Small molecules identified in female mouse liver by untargeted LC-MS/MS

Livers were collected from adult female mice one or six days after a single intraperitoneal dose of ampicillin, vancomycin or saline. Homogenised tissue was extracted with methanol and analysed by reversed-phase LC-MS/MS in positive ion mode, and compounds were named by spectral library matching. The list pools all groups.

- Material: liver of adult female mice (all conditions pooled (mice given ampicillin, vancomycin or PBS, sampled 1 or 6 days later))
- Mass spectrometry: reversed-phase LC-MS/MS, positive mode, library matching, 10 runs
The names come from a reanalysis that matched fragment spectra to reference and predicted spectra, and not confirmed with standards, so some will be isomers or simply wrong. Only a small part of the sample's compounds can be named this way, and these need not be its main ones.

Ergothioneine: identified in 10 of 10 runs; Methionine: identified in 10 of 10 runs; Pantothenic acid: identified in 10 of 10 runs; Phosphocholine: identified in 10 of 10 runs; Glycerophosphocholine: identified in 7 of 10 runs; Riboflavin: identified in 7 of 10 runs; 5-Methyltetrahydrofolic acid: identified in 6 of 10 runs; N6-Succinyladenosine: identified in 5 of 10 runs; Uracil: identified in 5 of 10 runs; Aminobenzoyl-glutamic acid: identified in 4 of 10 runs; Glutamine: identified in 3 of 10 runs; S-Adenosylhomocysteine: identified in 3 of 10 runs; Adenosine: identified in 2 of 10 runs; Cholic acid: identified in 2 of 10 runs; Cysteinylglycine: identified in 2 of 10 runs; N6-Succinyl-AMP: identified in 2 of 10 runs.

Folate metabolism is represented by 5-methyltetrahydrofolate and its breakdown product aminobenzoyl-glutamic acid, and cholic acid is a primary bile acid made by the liver. Methionine and S-adenosylhomocysteine belong to the methylation cycle, which is very active in liver.